Title: DRB, MHC class II DR-beta chain, Equus caballus

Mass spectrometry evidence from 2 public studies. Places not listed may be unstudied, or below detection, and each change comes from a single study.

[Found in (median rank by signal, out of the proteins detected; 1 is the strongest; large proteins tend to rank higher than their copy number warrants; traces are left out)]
* superficial digital flexor tendon	no. 860 of 4600 (1 study)
* common digital extensor tendon	no. 950 of 3800 (1 study)
* deep digital flexor tendon	no. 1100 of 3900 (1 study)
* right atrium	no. 2000 of 3000 (1 study)